**Rattus norvegicus Cfap298, Cilia- and flagella-associated protein 298**

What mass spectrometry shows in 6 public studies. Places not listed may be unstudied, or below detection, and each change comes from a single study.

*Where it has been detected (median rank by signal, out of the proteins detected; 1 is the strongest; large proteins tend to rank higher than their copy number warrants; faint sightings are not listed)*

- testis: no. 1600 of 4200 (2 studies, 1400 to 1700)
- hippocampus: no. 4600 of 8500 (2 studies, 4100 to 5100)

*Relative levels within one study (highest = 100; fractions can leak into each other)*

- testis 100, lung 27, kidney 14

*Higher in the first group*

- membrane-enriched fraction of rat L6 myoblast cell line differentiated into myotubes; 7-day myotubes vs undifferentiated myoblasts: 1.6-fold (n=3)

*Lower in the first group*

- lungs of neonatal rats; bronchopulmonary dysplasia model with vehicle vs sham: quantified only in Sham (n=6)

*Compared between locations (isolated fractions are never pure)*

- Rattus norvegicus; testis vs kidney: 7.1-fold higher (n=4)